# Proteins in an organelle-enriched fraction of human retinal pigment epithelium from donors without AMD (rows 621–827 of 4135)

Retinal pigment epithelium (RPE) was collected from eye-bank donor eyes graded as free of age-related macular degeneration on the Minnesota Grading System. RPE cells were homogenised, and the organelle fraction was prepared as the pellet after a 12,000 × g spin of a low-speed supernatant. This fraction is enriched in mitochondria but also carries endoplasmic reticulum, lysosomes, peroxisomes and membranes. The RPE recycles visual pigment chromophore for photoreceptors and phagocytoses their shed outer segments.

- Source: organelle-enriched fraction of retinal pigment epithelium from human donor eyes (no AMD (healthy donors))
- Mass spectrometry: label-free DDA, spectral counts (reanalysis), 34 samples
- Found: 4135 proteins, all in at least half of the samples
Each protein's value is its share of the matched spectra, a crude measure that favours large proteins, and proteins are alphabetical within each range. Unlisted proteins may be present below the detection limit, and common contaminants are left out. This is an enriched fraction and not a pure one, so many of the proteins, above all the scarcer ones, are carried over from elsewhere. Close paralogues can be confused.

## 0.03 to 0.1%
ABHD12 (Lysophosphatidylserine lipase ABHD12); ABHD6 (Monoacylglycerol lipase ABHD6); ACADSB (Short/branched chain specific acyl-CoA dehydrogenase, mitochondrial); ACTA2 (Actin, aortic smooth muscle); AIMP1 (Aminoacyl tRNA synthase complex-interacting multifunctional protein 1); AK3 (GTP:AMP phosphotransferase AK3, mitochondrial); AK4 (Adenylate kinase 4, mitochondrial); AKR7A2 (Aflatoxin B1 aldehyde reductase member 2); ALG1 (Chitobiosyldiphosphodolichol beta-mannosyltransferase); AMFR (E3 ubiquitin-protein ligase AMFR); ANO6 (Anoctamin-6); ANXA11 (Annexin A11); ANXA2 (Annexin A2); ANXA7 (Annexin A7); AP1B1 (AP-1 complex subunit beta-1).
APOE (Apolipoprotein E); ARCN1 (Coatomer subunit delta); ARHGAP17 (Rho GTPase-activating protein 17); ARHGEF12 (Rho guanine nucleotide exchange factor 12); ARHGEF7 (Rho guanine nucleotide exchange factor 7); ATAD1 (Outer mitochondrial transmembrane helix translocase); ATIC (Bifunctional purine biosynthesis protein ATIC); ATP5MF (ATP synthase F(0) complex subunit f, mitochondrial); ATP6AP1 (V-type proton ATPase subunit S1); ATP6V1D (V-type proton ATPase subunit D); BCAP29 (B-cell receptor-associated protein 29); BCS1L (Mitochondrial chaperone BCS1); CA14 (Carbonic anhydrase 14); CAMK2B (Calcium/calmodulin-dependent protein kinase type II subunit beta); CBR1 (Carbonyl reductase [NADPH] 1).
CCT4 (T-complex protein 1 subunit delta); CCT5 (T-complex protein 1 subunit epsilon); CCT7 (T-complex protein 1 subunit eta); CDC42 (Cell division control protein 42 homolog); CDK5RAP3 (CDK5 regulatory subunit-associated protein 3); CISD1 (CDGSH iron-sulfur domain-containing protein 1); CLIC4 (Chloride intracellular channel protein 4); CNNM3 (Metal transporter CNNM3); COLGALT1 (Procollagen galactosyltransferase 1); COPG1 (Coatomer subunit gamma-1); CPNE3 (Copine-3); CS (Citrate synthase, mitochondrial); CTH (Cystathionine gamma-lyase); CYB5B (Cytochrome b5 type B); DCXR (L-xylulose reductase).
DDX3X (ATP-dependent RNA helicase DDX3X); DGKE (Diacylglycerol kinase epsilon); DLST (Dihydrolipoyllysine-residue succinyltransferase component of 2-oxoglutarate dehydrogenase complex, mitochondrial); DMD (Dystrophin); DNAJC13 (DnaJ homolog subfamily C member 13); DNAJC5 (DnaJ homolog subfamily C member 5); DTNA (Dystrobrevin alpha); EEF1G (Elongation factor 1-gamma); ELMOD2 (ELMO domain-containing protein 2); EMD (Emerin); EPB41L1 (Band 4.1-like protein 1); ERGIC1 (Endoplasmic reticulum-Golgi intermediate compartment protein 1); ERLIN1 (Erlin-1); FADS2 (Acyl-CoA 6-desaturase); FAHD2A (Oxaloacetate tautomerase FAHD2A, mitochondrial).
FAM120A (Constitutive coactivator of PPAR-gamma-like protein 1); FAM162A (Protein FAM162A); FARSB (Phenylalanine--tRNA ligase beta subunit); FKBP2 (Peptidyl-prolyl cis-trans isomerase FKBP2); GALNT1 (Polypeptide N-acetylgalactosaminyltransferase 1); GALNT10 (Polypeptide N-acetylgalactosaminyltransferase 10); GALNT11 (Polypeptide N-acetylgalactosaminyltransferase 11); GJA1 (Gap junction alpha-1 protein); GLUL (Glutamine synthetase); GNAQ (Guanine nucleotide-binding protein G(q) subunit alpha); GNAS (Guanine nucleotide-binding protein G(s) subunit alpha isoforms XLas); GNAZ (Guanine nucleotide-binding protein G(z) subunit alpha); GNB2 (Guanine nucleotide-binding protein G(I)/G(S)/G(T) subunit beta-2); GNS (N-acetylglucosamine-6-sulfatase); GOT1 (Aspartate aminotransferase, cytoplasmic).
GPM6A (Neuronal membrane glycoprotein M6-a); GPX4 (Phospholipid hydroperoxide glutathione peroxidase GPX4); GRAMD4 (GRAM domain-containing protein 4); GRN (Progranulin); GSR (Glutathione reductase, mitochondrial); GULP1 (PTB domain-containing engulfment adapter protein 1); GYS1 (Glycogen [starch] synthase, muscle); H1-2 (Histone H1.2); H4C1 (Histone H4); HADH (Hydroxyacyl-coenzyme A dehydrogenase, mitochondrial); HEXA (Beta-hexosaminidase subunit alpha); HEXB (Beta-hexosaminidase subunit beta); HNRNPL (Heterogeneous nuclear ribonucleoprotein L); IDH1 (Isocitrate dehydrogenase [NADP] cytoplasmic); IDH3G (Isocitrate dehydrogenase [NAD] subunit gamma, mitochondrial).
IGF1R (Insulin-like growth factor 1 receptor); IGFBP7 (Insulin-like growth factor-binding protein 7); IVD (Isovaleryl-CoA dehydrogenase, mitochondrial); KARS1 (Lysine--tRNA ligase); KCNJ13 (Inward rectifier potassium channel 13); KIAA1217 (Sickle tail protein homolog); KPNB1 (Importin subunit beta-1); LAMB1 (Laminin subunit beta-1); LAMTOR3 (Ragulator complex protein LAMTOR3); LRRC59 (Leucine-rich repeat-containing protein 59); LRRC8A (Volume-regulated anion channel subunit LRRC8A); MANF (Mesencephalic astrocyte-derived neurotrophic factor); MARCHF5 (E3 ubiquitin-protein ligase MARCHF5); MATR3 (Matrin-3); MDH1 (Malate dehydrogenase, cytoplasmic).
MFF (Mitochondrial fission factor); MLYCD (Malonyl-CoA decarboxylase, mitochondrial); MTOR (Serine/threonine-protein kinase mTOR); MTX2 (Metaxin-2); MXRA7 (Matrix-remodeling-associated protein 7); MYL6 (Myosin light polypeptide 6); MYRF (Myelin regulatory factor); NARS1 (Asparagine--tRNA ligase, cytoplasmic); NDUFA8 (NADH dehydrogenase [ubiquinone] 1 alpha subcomplex subunit 8); NDUFB7 (NADH dehydrogenase [ubiquinone] 1 beta subcomplex subunit 7); NDUFB8 (NADH dehydrogenase [ubiquinone] 1 beta subcomplex subunit 8, mitochondrial); NDUFS6 (NADH dehydrogenase [ubiquinone] iron-sulfur protein 6, mitochondrial); NLRX1 (NLR family member X1); NME2 (Nucleoside diphosphate kinase B); NPM1 (Nucleophosmin).
NSFL1C (NSFL1 cofactor p47); OCIAD1 (OCIA domain-containing protein 1); P0DOX5 (Immunoglobulin gamma-1 heavy chain); PAG1 (Phosphoprotein associated with glycosphingolipid-enriched microdomains 1); PDCD6IP (Programmed cell death 6-interacting protein); PECR (Peroxisomal trans-2-enoyl-CoA reductase); PFKFB2 (6-phosphofructo-2-kinase/fructose-2,6-bisphosphatase 2); PFKM (ATP-dependent 6-phosphofructokinase, muscle type); PGD (6-phosphogluconate dehydrogenase, decarboxylating); PIGO (GPI ethanolamine phosphate transferase 3, catalytic subunit); PKP4 (Plakophilin-4); PLCD1 (1-phosphatidylinositol 4,5-bisphosphate phosphodiesterase delta-1); POMGNT2 (Protein O-linked-mannose beta-1,4-N-acetylglucosaminyltransferase 2); PPA1 (Inorganic pyrophosphatase); PPT1 (Palmitoyl-protein thioesterase 1).
PRDX2 (Peroxiredoxin-2); PRDX3 (Thioredoxin-dependent peroxide reductase, mitochondrial); PRDX6 (Peroxiredoxin-6); PRPF8 (Pre-mRNA-processing-splicing factor 8); PSAT1 (Phosphoserine aminotransferase); PSMC1 (26S proteasome regulatory subunit 4); PSMC2 (26S proteasome regulatory subunit 7); PSMC3 (26S proteasome regulatory subunit 6A); PSMC5 (26S proteasome regulatory subunit 8); PSMD1 (26S proteasome non-ATPase regulatory subunit 1); PTPN1 (Tyrosine-protein phosphatase non-receptor type 1); RAB18 (Ras-related protein Rab-18); RAB21 (Ras-related protein Rab-21); RAB3GAP2 (Rab3 GTPase-activating protein non-catalytic subunit); RAB5C (Ras-related protein Rab-5C).
RAB6A (Ras-related protein Rab-6A); RHO (Rhodopsin); RPL15 (Large ribosomal subunit protein eL15); RPS3A (Small ribosomal subunit protein eS1); RPS4X (Small ribosomal subunit protein eS4, X isoform); RPS9 (Small ribosomal subunit protein uS4); RRH (Visual pigment-like receptor peropsin); SDCBP (Syntenin-1); SEC31A (Protein transport protein Sec31A); SEMA4A (Semaphorin-4A); SHANK2 (SH3 and multiple ankyrin repeat domains protein 2); SLC12A4 (Solute carrier family 12 member 4); SLC25A24 (Mitochondrial adenyl nucleotide antiporter SLC25A24); SLC25A42 (Mitochondrial coenzyme A transporter SLC25A42); SLC30A1 (Proton-coupled zinc antiporter SLC30A1).
SLC5A5 (Sodium/iodide cotransporter); SLC6A13 (Sodium- and chloride-dependent GABA transporter 2); SPATA20 (Spermatogenesis-associated protein 20); SPCS2 (Signal peptidase complex subunit 2); SRC (Proto-oncogene tyrosine-protein kinase Src); SRPRB (Signal recognition particle receptor subunit beta); STIM2 (Stromal interaction molecule 2); STIP1 (Stress-induced-phosphoprotein 1); STRIP2 (Striatin-interacting protein 2); STX18 (Syntaxin-18); STXBP3 (Syntaxin-binding protein 3); SUCLA2 (Succinate--CoA ligase [ADP-forming] subunit beta, mitochondrial); SUCLG1 (Succinate--CoA ligase [ADP/GDP-forming] subunit alpha, mitochondrial); SURF4 (Surfeit locus protein 4); TEX264 (Testis-expressed protein 264).
THEM6 (Protein THEM6); TIMM50 (Mitochondrial import inner membrane translocase subunit TIM50); TLCD4 (TLC domain-containing protein 4); TM9SF3 (Transmembrane 9 superfamily member 3); TMED7 (Transmembrane emp24 domain-containing protein 7); TMEM245 (Transmembrane protein 245); TMEM30A (Cell cycle control protein 50A); TMEM33 (Transmembrane protein 33); TMEM43 (Transmembrane protein 43); TMX3 (Protein disulfide-isomerase TMX3); TOM1 (Target of Myb1 membrane trafficking protein); TST (Thiosulfate sulfurtransferase); UBE4A (Ubiquitin conjugation factor E4 A); UBR4 (E3 ubiquitin-protein ligase UBR4); UGGT2 (UDP-glucose:glycoprotein glucosyltransferase 2).
UQCRB (Cytochrome b-c1 complex subunit 7); USO1 (General vesicular transport factor p115); VAPB (Vesicle-associated membrane protein-associated protein B/C); VASN (Vasorin); VAT1 (Synaptic vesicle membrane protein VAT-1 homolog); VPS13A (Intermembrane lipid transfer protein VPS13A); VPS13D (Intermembrane lipid transfer protein VPS13D); VPS35L (VPS35 endosomal protein-sorting factor-like); VTN (Vitronectin); WASHC5 (WASH complex subunit 5); XPO1 (Exportin-1); YWHAG (14-3-3 protein gamma).